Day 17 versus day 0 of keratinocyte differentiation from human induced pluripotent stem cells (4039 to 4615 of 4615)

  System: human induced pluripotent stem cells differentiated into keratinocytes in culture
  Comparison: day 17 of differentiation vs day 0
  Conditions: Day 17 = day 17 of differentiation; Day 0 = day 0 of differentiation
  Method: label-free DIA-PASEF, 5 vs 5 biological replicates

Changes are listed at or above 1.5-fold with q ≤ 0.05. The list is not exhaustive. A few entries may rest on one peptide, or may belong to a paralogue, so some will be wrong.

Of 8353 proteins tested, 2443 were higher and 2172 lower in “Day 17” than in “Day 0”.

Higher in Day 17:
Gene name	Accession	Factor
CRIP2	P52943	1.7-fold
DGAT1	O75907	1.7-fold
KSR1	Q8IVT5	1.7-fold
TM9SF2	Q99805	1.7-fold
PCIF1	Q9H4Z3	1.7-fold
RNLS	Q5VYX0	1.7-fold
CMTM4	Q8IZR5	1.7-fold
IER3IP1	Q9Y5U9	1.7-fold
STX16	O14662	1.7-fold
STARD3NL	O95772	1.7-fold
TSPAN9	O75954	1.7-fold
TMEM165	Q9HC07	1.7-fold
DOCK7	Q96N67	1.7-fold
DDHD2	O94830	1.7-fold
NECTIN1	Q15223	1.7-fold
USP15	Q9Y4E8	1.7-fold
IGSF3	O75054	1.7-fold
PFDN1	O60925	1.7-fold
SPR	P35270	1.7-fold
GALNT2	Q10471	1.7-fold
PPP4R1	Q8TF05	1.7-fold
GAN	Q9H2C0	1.7-fold
SEPTIN7	Q16181	1.7-fold
HACD3	Q9P035	1.7-fold
FAM169A	Q9Y6X4	1.7-fold
ANXA6	P08133	1.7-fold
BID	P55957	1.7-fold
RTCA	O00442	1.7-fold
VPS54	Q9P1Q0	1.7-fold
GOLGA5	Q8TBA6	1.7-fold
HELZ2	Q9BYK8	1.7-fold
AFG1L	Q8WV93	1.7-fold
ILVBL	A1L0T0	1.7-fold
RDH11	Q8TC12	1.7-fold
EXOC1	Q9NV70	1.7-fold
MTMR3	Q13615	1.7-fold
RASA1	P20936	1.7-fold
AGL	P35573	1.7-fold
SMYD2	Q9NRG4	1.7-fold
TPMT	P51580	1.7-fold
DAB2IP	Q5VWQ8	1.7-fold
ARF3/ARF1	P61204	1.7-fold
HDAC7	Q8WUI4	1.7-fold
LPIN3	Q9BQK8	1.7-fold
TRAPPC9	Q96Q05	1.7-fold
JPH2	Q9BR39	1.7-fold
UBTD2	Q8WUN7	1.7-fold
SLC35F2	Q8IXU6	1.7-fold
SBDS	Q9Y3A5	1.7-fold
DTNBP1	Q96EV8	1.7-fold
USP38	Q8NB14	1.7-fold
NDN	Q99608	1.7-fold
DHRS13	Q6UX07	1.7-fold
OBSL1	O75147	1.7-fold
LACTB	P83111	1.7-fold
FKBP15	Q5T1M5	1.7-fold
OTUD7B	Q6GQQ9	1.7-fold
TJAP1	Q5JTD0	1.7-fold
PCGF3	Q3KNV8	1.7-fold
CHPF2	Q9P2E5	1.7-fold
BCL2L13	Q9BXK5	1.7-fold
GMPPB	Q9Y5P6	1.7-fold
PI4K2A	Q9BTU6	1.7-fold
ABLIM1	O14639	1.7-fold
TTPAL	Q9BTX7	1.7-fold
UNC45A	Q9H3U1	1.7-fold
FNTA	P49354	1.7-fold
TPD52	P55327	1.7-fold
PGM3	O95394	1.7-fold
NDFIP2	Q9NV92	1.7-fold
CCHCR1	Q8TD31	1.7-fold
CDH1	P12830	1.7-fold
ODF2	Q5BJF6	1.7-fold
USP24	Q9UPU5	1.7-fold
DLGAP4	Q9Y2H0	1.7-fold
MANEA	Q5SRI9	1.7-fold
FAM3A	P98173	1.7-fold
WASF2	Q9Y6W5	1.7-fold
ASAP2	O43150	1.7-fold
COG5	Q9UP83	1.7-fold
OSBPL1A	Q9BXW6	1.7-fold
COG6	Q9Y2V7	1.7-fold
OLFML2A	Q68BL7	1.7-fold
CFAP418	Q96NL8	1.7-fold
DDI2	Q5TDH0	1.7-fold
ROR2	Q01974	1.7-fold
FSTL1	Q12841	1.7-fold
NADK2	Q4G0N4	1.7-fold
MLYCD	O95822	1.7-fold
FLOT2	Q14254	1.6-fold
SYNJ2BP	P57105	1.6-fold
STARD4	Q96DR4	1.6-fold
HADH	Q16836	1.6-fold
HOMER3	Q9NSC5	1.6-fold
DGUOK	Q16854	1.6-fold
XPNPEP1	Q9NQW7	1.6-fold
PTRH1	Q86Y79	1.6-fold
RIC1	Q4ADV7	1.6-fold
ATP6V1H	Q9UI12	1.6-fold
C1GALT1	Q9NS00	1.6-fold
MADD	Q8WXG6	1.6-fold
YIPF3	Q9GZM5	1.6-fold
CFL2	Q9Y281	1.6-fold
EXOC2	Q96KP1	1.6-fold
HGS	O14964	1.6-fold
SLC39A3	Q9BRY0	1.6-fold
SNAPIN	O95295	1.6-fold
HINT2	Q9BX68	1.6-fold
FAM20B	O75063	1.6-fold
HINT1	P49773	1.6-fold
HECTD3	Q5T447	1.6-fold
LRRFIP2	Q9Y608	1.6-fold
RIC8A	Q9NPQ8	1.6-fold
VPS13D	Q5THJ4	1.6-fold
SLC15A4	Q8N697	1.6-fold
WDR11	Q9BZH6	1.6-fold
CCSER1	Q9C0I3	1.6-fold
MIA2	Q96PC5	1.6-fold
CRACD	Q6ZU35	1.6-fold
FAM114A2	Q9NRY5	1.6-fold
CYB5A	P00167	1.6-fold
KCTD18	Q6PI47	1.6-fold
LHFPL2	Q6ZUX7	1.6-fold
XPNPEP3	Q9NQH7	1.6-fold
RTKN2	Q8IZC4	1.6-fold
PURA	Q00577	1.6-fold
ABRACL	Q9P1F3	1.6-fold
BORCS6	Q96GS4	1.6-fold
DOLK	Q9UPQ8	1.6-fold
TGFBRAP1	Q8WUH2	1.6-fold
PURB	Q96QR8	1.6-fold
SNX30	Q5VWJ9	1.6-fold
APPL2	Q8NEU8	1.6-fold
AXL	P30530	1.6-fold
ADPRH	P54922	1.6-fold
RAB4B	P61018	1.6-fold
HARS1	P12081	1.6-fold
PALS1	Q8N3R9	1.6-fold
SLC16A2	P36021	1.6-fold
AP4B1	Q9Y6B7	1.6-fold
ILK	Q13418	1.6-fold
DNAJC1	Q96KC8	1.6-fold
BNIP2	Q12982	1.6-fold
SLC25A3	Q00325	1.6-fold
MEMO1	Q9Y316	1.6-fold
IGF2BP2	Q9Y6M1	1.6-fold
GRN	P28799	1.6-fold
RANBP17	Q9H2T7	1.6-fold
ARMH3	Q5T2E6	1.6-fold
CSNK1G1	Q9HCP0	1.6-fold
SYT7	O43581	1.6-fold
IDH3A	P50213	1.6-fold
PI4K2B	Q8TCG2	1.6-fold
VPS37A	Q8NEZ2	1.6-fold
RGP1	Q92546	1.6-fold
ARL2BP	Q9Y2Y0	1.6-fold
DERA	Q9Y315	1.6-fold
ERLIN2	O94905	1.6-fold
PHKG2	P15735	1.6-fold
DPM1	O60762	1.6-fold
SH3GLB1	Q9Y371	1.6-fold
EXOC6B	Q9Y2D4	1.6-fold
GRHPR	Q9UBQ7	1.6-fold
COG2	Q14746	1.6-fold
TRIM25	Q14258	1.6-fold
GLOD4	Q9HC38	1.6-fold
CSNK1A1	P48729	1.6-fold
STK24	Q9Y6E0	1.6-fold
FLNA	P21333	1.6-fold
SEMA3C	Q99985	1.6-fold
C11orf54	Q9H0W9	1.6-fold
RENBP	P51606	1.6-fold
RAB9A	P51151	1.6-fold
HES1	Q14469	1.6-fold
TTC7A	Q9ULT0	1.6-fold
CDC42BPB	Q9Y5S2	1.6-fold
SEPTIN2	Q15019	1.6-fold
DPP3	Q9NY33	1.6-fold
DENND5B	Q6ZUT9	1.6-fold
CNIH4	Q9P003	1.6-fold
LETM1	O95202	1.6-fold
PLEKHA3	Q9HB20	1.6-fold
GGCT	O75223	1.6-fold
MICAL3	Q7RTP6	1.6-fold
SPAG9	O60271	1.6-fold
PTPMT1	Q8WUK0	1.6-fold
MME	P08473	1.6-fold
SDHA	P31040	1.6-fold
ATP2A2	P16615	1.6-fold
AP2S1	P53680	1.6-fold
RETREG2	Q8NC44	1.6-fold
HRAS	P01112	1.6-fold
ERAP2	Q6P179	1.6-fold
ZMPSTE24	O75844	1.6-fold
ARID3A	Q99856	1.6-fold
POFUT1	Q9H488	1.6-fold
NECAP2	Q9NVZ3	1.6-fold
NAPA	P54920	1.6-fold
ERCC4	Q92889	1.6-fold
NME6	O75414	1.6-fold
VPS36	Q86VN1	1.6-fold
LPP	Q93052	1.6-fold
VANGL1	Q8TAA9	1.6-fold
TSG101	Q99816	1.6-fold
PLEKHG5	O94827	1.6-fold
TNPO2	O14787	1.6-fold
PTK2	Q05397	1.6-fold
CNOT6L	Q96LI5	1.6-fold
POGLUT1	Q8NBL1	1.6-fold
NSF	P46459	1.6-fold
EIPR1	Q53HC9	1.6-fold
CNP	P09543	1.6-fold
P3H1	Q32P28	1.6-fold
STK25	O00506	1.6-fold
FAM234A	Q9H0X4	1.6-fold
OSBP	P22059	1.6-fold
PREP	P48147	1.6-fold
AK2	P54819	1.6-fold
DUSP14	O95147	1.6-fold
TUT7	Q5VYS8	1.6-fold
UBAC2	Q8NBM4	1.6-fold
EMC4	Q5J8M3	1.6-fold
FDX1	P10109	1.6-fold
SERINC1	Q9NRX5	1.6-fold
ATF6B	Q99941	1.6-fold
TRIP10	Q15642	1.6-fold
EHD4	Q9H223	1.6-fold
COG1	Q8WTW3	1.6-fold
ATL1	Q8WXF7	1.6-fold
MPST	P25325	1.6-fold
MIDEAS	Q6PJG2	1.6-fold
MYO5A	Q9Y4I1	1.6-fold
PCBD1	P61457	1.6-fold
MFSD14A	Q96MC6	1.6-fold
VDAC2	P45880	1.6-fold
PPP1R9A	Q9ULJ8	1.6-fold
PPP1R12C	Q9BZL4	1.6-fold
SMIM8	Q96KF7	1.6-fold
CLINT1	Q14677	1.6-fold
PPIB	P23284	1.6-fold
NSDHL	Q15738	1.6-fold
ERCC6	Q03468	1.6-fold
MTFR1L	Q9H019	1.6-fold
RER1	O15258	1.6-fold
PITPNM1	O00562	1.6-fold
AGK	Q53H12	1.6-fold
RDH14	Q9HBH5	1.6-fold
NAAA	Q02083	1.6-fold
COMMD6	Q7Z4G1	1.6-fold
PDCD6	O75340	1.6-fold
TECPR2	O15040	1.6-fold
FDXR	P22570	1.6-fold
TTC13	Q8NBP0	1.6-fold
EMC10	Q5UCC4	1.6-fold
SLC25A12	O75746	1.6-fold
ENDOG	Q14249	1.6-fold
RAB21	Q9UL25	1.6-fold
MON2	Q7Z3U7	1.6-fold
NDUFS5	O43920	1.6-fold
MSRB2	Q9Y3D2	1.6-fold
PLBD1	Q6P4A8	1.6-fold
AP1B1	Q10567	1.6-fold
CDAN1	Q8IWY9	1.6-fold
INPP5K	Q9BT40	1.6-fold
MVD	P53602	1.6-fold
C11orf68	Q9H3H3	1.6-fold
VPS37B	Q9H9H4	1.6-fold
ACTB	P60709	1.6-fold
RAB5A	P20339	1.6-fold
TRAF6	Q9Y4K3	1.6-fold
NANS	Q9NR45	1.6-fold
TPD52L2	O43399	1.6-fold
RRM2B	Q7LG56	1.6-fold
MCAT	Q8IVS2	1.6-fold
DNM1L	O00429	1.6-fold
GNAS	Q5JWF2	1.6-fold
COMMD9	Q9P000	1.6-fold
AGTRAP	Q6RW13	1.6-fold
HNRNPH2	P55795	1.5-fold
SLC37A4	O43826	1.5-fold
OSBPL5	Q9H0X9	1.5-fold
SCRIB	Q14160	1.5-fold
RAPH1	Q70E73	1.5-fold
SLC5A6	Q9Y289	1.5-fold
COG4	Q9H9E3	1.5-fold
TNS3	Q68CZ2	1.5-fold
KYAT3	Q6YP21	1.5-fold
AGO3	Q9H9G7	1.5-fold
ACBD5	Q5T8D3	1.5-fold
SERAC1	Q96JX3	1.5-fold
IDH3B	O43837	1.5-fold
ISCU	Q9H1K1	1.5-fold
ATP9B	O43861	1.5-fold
PRKACB	P22694	1.5-fold
PSAP	P07602	1.5-fold
DHRS4	Q9BTZ2	1.5-fold
ESD	P10768	1.5-fold
MAN2C1	Q9NTJ4	1.5-fold
SPINT2	O43291	1.5-fold
ARL3	P36405	1.5-fold
SNX4	O95219	1.5-fold
SELENOT	P62341	1.5-fold
DNAJC25	Q9H1X3	1.5-fold
MARK2	Q7KZI7	1.5-fold
RXRA	P19793	1.5-fold
TRIM56	Q9BRZ2	1.5-fold
CTBP1	Q13363	1.5-fold
KIF13B	Q9NQT8	1.5-fold
TSPAN3	O60637	1.5-fold
PITPNA	Q00169	1.5-fold
EPB41L4B	Q9H329	1.5-fold
OGFR	Q9NZT2	1.5-fold
WDFY3	Q8IZQ1	1.5-fold
DCAF10	Q5QP82	1.5-fold
CHP1	Q99653	1.5-fold
STRN	O43815	1.5-fold
BRMS1L	Q5PSV4	1.5-fold
UBE3C	Q15386	1.5-fold
HSPA1A/HSPA1B	P0DMV8	1.5-fold
ELMOD2	Q8IZ81	1.5-fold
LATS1	O95835	1.5-fold
PIP4P1	Q86T03	1.5-fold
ATRN	O75882	1.5-fold
STAM	Q92783	1.5-fold
SMAP2	Q8WU79	1.5-fold
DNM2	P50570	1.5-fold
WWOX	Q9NZC7	1.5-fold
CASKIN2	Q8WXE0	1.5-fold
MESD	Q14696	1.5-fold
KDSR	Q06136	1.5-fold
SCNN1A	P37088	1.5-fold
CHMP6	Q96FZ7	1.5-fold
B2M	P61769	1.5-fold
DLST	P36957	1.5-fold
SRGAP1	Q7Z6B7	1.5-fold
DNAJB11	Q9UBS4	1.5-fold
NAB1	Q13506	1.5-fold
LPCAT4	Q643R3	1.5-fold
FRYL	O94915	1.5-fold
FER	P16591	1.5-fold
SULT1A1	P50225	1.5-fold
HS2ST1	Q7LGA3	1.5-fold
CCNY	Q8ND76	1.5-fold
RAB23	Q9ULC3	1.5-fold
NMRK1	Q9NWW6	1.5-fold
FRMD8	Q9BZ67	1.5-fold
MAP3K20	Q9NYL2	1.5-fold
KIAA0930	Q6ICG6	1.5-fold
LRSAM1	Q6UWE0	1.5-fold
TEAD1	P28347	1.5-fold
ITGA6	P23229	1.5-fold
APP	P05067	1.5-fold
ATP6V1G1	O75348	1.5-fold
VPS8	Q8N3P4	1.5-fold
CADM4	Q8NFZ8	1.5-fold
APH1A	Q96BI3	1.5-fold
EBP	Q15125	1.5-fold
HTATIP2	Q9BUP3	1.5-fold
OTUB1	Q96FW1	1.5-fold
PHLDB2	Q86SQ0	1.5-fold
FCHSD2	O94868	1.5-fold
SPTBN1	Q01082	1.5-fold
VPS53	Q5VIR6	1.5-fold
SDK1	Q7Z5N4	1.5-fold
AKT1S1	Q96B36	1.5-fold
NDUFA12	Q9UI09	1.5-fold
PDIA3	P30101	1.5-fold
PLOD3	O60568	1.5-fold
SFXN2	Q96NB2	1.5-fold
CPNE1	Q99829	1.5-fold
PGLS	O95336	1.5-fold
KIDINS220	Q9ULH0	1.5-fold
RNF13	O43567	1.5-fold
FXR2	P51116	1.5-fold
RAC2	P15153	1.5-fold
MT-CO1	P00395	1.5-fold
SEC61G	P60059	1.5-fold
SECISBP2L	Q93073	1.5-fold
TNK1	Q13470	1.5-fold
RICTOR	Q6R327	1.5-fold
MRRF	Q96E11	1.5-fold
PRMT6	Q96LA8	1.5-fold
SSH1	Q8WYL5	1.5-fold
CHPF	Q8IZ52	1.5-fold
CCNDBP1	O95273	1.5-fold
SNAP23	O00161	1.5-fold
FERRY3	Q9NQ89	1.5-fold

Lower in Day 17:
Gene name	Protein id	Factor
MFAP2	P55001	1.6-fold
DPH5	Q9H2P9	1.6-fold
TCF20	Q9UGU0	1.6-fold
ZNF420	Q8TAQ5	1.6-fold
MPP2	Q14168	1.6-fold
NCBP2	P52298	1.6-fold
UBR5	O95071	1.6-fold
RPL18A	Q02543	1.6-fold
ERCC8	Q13216	1.6-fold
KCMF1	Q9P0J7	1.6-fold
CHORDC1	Q9UHD1	1.6-fold
POP1	Q99575	1.6-fold
XRCC1	P18887	1.6-fold
AAMP	Q13685	1.6-fold
MAP7	Q14244	1.6-fold
GPATCH2	Q9NW75	1.6-fold
IGF2R	P11717	1.6-fold
EPC1	Q9H2F5	1.6-fold
BRD1	O95696	1.6-fold
PCID2	Q5JVF3	1.6-fold
FOXJ3	Q9UPW0	1.6-fold
UBQLN4	Q9NRR5	1.6-fold
ACIN1	Q9UKV3	1.6-fold
ZNF787	Q6DD87	1.6-fold
SMIM12	Q96EX1	1.6-fold
PAF1	Q8N7H5	1.6-fold
DDX3X	O00571	1.6-fold
ERF	P50548	1.6-fold
ATF7	P17544	1.6-fold
THOC2	Q8NI27	1.6-fold
NUDCD1	Q96RS6	1.6-fold
TARS1	P26639	1.6-fold
RUVBL1	Q9Y265	1.6-fold
SNU13	P55769	1.6-fold
BTN2A1	Q7KYR7	1.6-fold
SF3B3	Q15393	1.6-fold
TIMM23	O14925	1.6-fold
COIL	P38432	1.6-fold
GTF2E1	P29083	1.6-fold
KBTBD2	Q8IY47	1.6-fold
PDE6D	O43924	1.6-fold
RPL11	P62913	1.6-fold
SPIN1	Q9Y657	1.6-fold
BICRA	Q9NZM4	1.6-fold
EXOSC5	Q9NQT4	1.6-fold
GIGYF2	Q6Y7W6	1.6-fold
STRAP	Q9Y3F4	1.6-fold
HNRNPU	Q00839	1.6-fold
KDM3A	Q9Y4C1	1.6-fold
PPWD1	Q96BP3	1.6-fold
CCT4	P50991	1.6-fold
GAR1	Q9NY12	1.6-fold
RAVER1	Q8IY67	1.6-fold
ABCD4	O14678	1.6-fold
ACTR8	Q9H981	1.6-fold
CCT5	P48643	1.6-fold
CHRAC1	Q9NRG0	1.6-fold
RPL24	P83731	1.6-fold
SLC4A1AP	Q9BWU0	1.6-fold
CLCN6	P51797	1.6-fold
THOC7	Q6I9Y2	1.6-fold
ABRAXAS1	Q6UWZ7	1.6-fold
U2AF1	Q01081	1.6-fold
GOLPH3L	Q9H4A5	1.6-fold
ACTR5	Q9H9F9	1.6-fold
SSB	P05455	1.6-fold
UMPS	P11172	1.6-fold
TBCC	Q15814	1.6-fold
SF3B1	O75533	1.6-fold
PDCL3	Q9H2J4	1.6-fold
GK	P32189	1.5-fold
GTPBP8	Q8N3Z3	1.5-fold
SELENOK	Q9Y6D0	1.5-fold
FAR1	Q8WVX9	1.5-fold
LDHA	P00338	1.5-fold
SEPTIN10	Q9P0V9	1.5-fold
SUMO2	P61956	1.5-fold
ECPAS	Q5VYK3	1.5-fold
TCOF1	Q13428	1.5-fold
RPLP0	P05388	1.5-fold
HNRNPF	P52597	1.5-fold
CNBP	P62633	1.5-fold
EEF1A1	P68104	1.5-fold
CCT2	P78371	1.5-fold
HNRNPH1	P31943	1.5-fold
AFG2A	Q8NB90	1.5-fold
UBE2A	P49459	1.5-fold
SMARCAL1	Q9NZC9	1.5-fold
MSL2	Q9HCI7	1.5-fold
METAP2	P50579	1.5-fold
AAAS	Q9NRG9	1.5-fold
USP33	Q8TEY7	1.5-fold
ARHGEF2	Q92974	1.5-fold
SP100	P23497	1.5-fold
HLA-C	P10321	1.5-fold
EIF3L	Q9Y262	1.5-fold
IGF2BP3	O00425	1.5-fold
CDH2	P19022	1.5-fold
DPH7	Q9BTV6	1.5-fold
UHRF2	Q96PU4	1.5-fold
ARAP1	Q96P48	1.5-fold
RPL35A	P18077	1.5-fold
ZBED2	Q9BTP6	1.5-fold
RPL13A	P40429	1.5-fold
CDC40	O60508	1.5-fold
RPS19	P39019	1.5-fold
CENPU	Q71F23	1.5-fold
RPL28	P46779	1.5-fold
EEF1E1	O43324	1.5-fold
SYNDIG1	Q9H7V2	1.5-fold
MMTAG2	Q9BU76	1.5-fold
CDC42EP4	Q9H3Q1	1.5-fold
LIMK1	P53667	1.5-fold
MSTO1	Q9BUK6	1.5-fold
CYP2S1	Q96SQ9	1.5-fold
TMA7	Q9Y2S6	1.5-fold
PCMTD2	Q9NV79	1.5-fold
TPRKB	Q9Y3C4	1.5-fold
MRM3	Q9HC36	1.5-fold
USP42	Q9H9J4	1.5-fold
CDK7	P50613	1.5-fold
FBXO17	Q96EF6	1.5-fold
PUM1	Q14671	1.5-fold
RANBP2	P49792	1.5-fold
CPSF2	Q9P2I0	1.5-fold
DARS1	P14868	1.5-fold
TOMM20	Q15388	1.5-fold
MITD1	Q8WV92	1.5-fold
PPP1R3F	Q6ZSY5	1.5-fold
DUS3L	Q96G46	1.5-fold
CMTR1	Q8N1G2	1.5-fold
EAF1	Q96JC9	1.5-fold
CNOT2	Q9NZN8	1.5-fold
SGF29	Q96ES7	1.5-fold
N4BP2	Q86UW6	1.5-fold
DAZAP1	Q96EP5	1.5-fold
SRP9	P49458	1.5-fold
ING1	Q9UK53	1.5-fold
RB1	P06400	1.5-fold
MAP1B	P46821	1.5-fold
TTLL12	Q14166	1.5-fold
TOX4	O94842	1.5-fold
MARS1	P56192	1.5-fold
RPS18	P62269	1.5-fold
PTAR1	Q7Z6K3	1.5-fold
CAPN15	O75808	1.5-fold
RBM25	P49756	1.5-fold
ZSCAN31	Q96LW9	1.5-fold
NUDT21	O43809	1.5-fold
PRMT9	Q6P2P2	1.5-fold
CCDC12	Q8WUD4	1.5-fold
ATM	Q13315	1.5-fold
DDX17	Q92841	1.5-fold
H1-5	P16401	1.5-fold
SLC25A29	Q8N8R3	1.5-fold
PLCB3	Q01970	1.5-fold
ZNF318	Q5VUA4	1.5-fold
POLE3	Q9NRF9	1.5-fold
SQSTM1	Q13501	1.5-fold
FHOD1	Q9Y613	1.5-fold
KRR1	Q13601	1.5-fold
TRMT5	Q32P41	1.5-fold
YEATS2	Q9ULM3	1.5-fold
XRCC6	P12956	1.5-fold
CNOT11	Q9UKZ1	1.5-fold
TMEM242	Q9NWH2	1.5-fold
SNRPE	P62304	1.5-fold
MLF2	Q15773	1.5-fold
TNKS	O95271	1.5-fold
OCIAD2	Q56VL3	1.5-fold
WBP4	O75554	1.5-fold
RNF214	Q8ND24	1.5-fold
DDX46	Q7L014	1.5-fold
SNRPD1	P62314	1.5-fold
CCT8	P50990	1.5-fold
TXNL4B	Q9NX01	1.5-fold
RPL3	P39023	1.5-fold
CHKA	P35790	1.5-fold
THOC5	Q13769	1.5-fold
UROD	P06132	1.5-fold
TAF5	Q15542	1.5-fold
YTHDF1	Q9BYJ9	1.5-fold
SAP18	O00422	1.5-fold
NCOR2	Q9Y618	1.5-fold
NUP37	Q8NFH4	1.5-fold
TIMM17B	O60830	1.5-fold
NUDT15	Q9NV35	1.5-fold
NUP107	P57740	1.5-fold
SNRNP27	Q8WVK2	1.5-fold
SORD	Q00796	1.5-fold